CASP-like protein 4B4 (Os05g0344400) in Oryza sativa [Q5W6M3]

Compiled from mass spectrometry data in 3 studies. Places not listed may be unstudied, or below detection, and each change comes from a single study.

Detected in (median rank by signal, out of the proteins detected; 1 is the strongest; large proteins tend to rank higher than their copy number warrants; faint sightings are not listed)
* leaf (Oryza sativa with Magnaporthe oryzae) — #1400 of 2300 (1 study)
* leaf — #4800 of 7500 (1 study)

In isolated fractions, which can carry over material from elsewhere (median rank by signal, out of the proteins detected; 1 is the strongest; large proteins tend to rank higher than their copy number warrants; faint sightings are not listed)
* shoot, extracellular vesicles (Oryza sativa with Rhizoctonia solani) — #730 of 3300 (1 study)
* shoot, extracellular vesicles — #880 of 3900 (1 study)